**yfbR – 5'-deoxynucleotidase YfbR in Escherichia coli**

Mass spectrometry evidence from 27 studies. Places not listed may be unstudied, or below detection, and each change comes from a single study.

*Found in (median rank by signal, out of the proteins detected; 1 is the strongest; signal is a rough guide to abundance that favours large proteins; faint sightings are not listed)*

* biofilm — rank 860 of 2400 (1 study)
* cultured cells — rank 1300 of 2100 (22 studies, middle half 1000 to 1400)
* cultured cells (Escherichia coli with Escherichia virus T7) — rank 1700 of 2700 (1 study)
* cultured cells (Escherichia coli with Escherichia phage hildybeyeler) — rank 1700 of 2400 (1 study)

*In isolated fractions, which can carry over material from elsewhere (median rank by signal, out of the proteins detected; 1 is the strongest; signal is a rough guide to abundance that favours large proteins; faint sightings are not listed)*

* cultured cells, protein aggregates — rank 580 of 2400 (1 study)

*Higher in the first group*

* Escherichia coli W3110 Δrha cells carrying a rhamnose-inducible expression vector, grown in LB; periplasmic hGH production (Hbp signal peptide) vs empty vector: 1.6x (n=3)
* Escherichia coli K-12 DH5α cells grown in M9LB medium; early stationary phase vs exponential phase: 1.4x (n=3)

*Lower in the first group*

* engineered E. coli strain MX203 cultures; 0.5 mM IPTG vs no IPTG, phaB plasmid: 1.8x (n=3)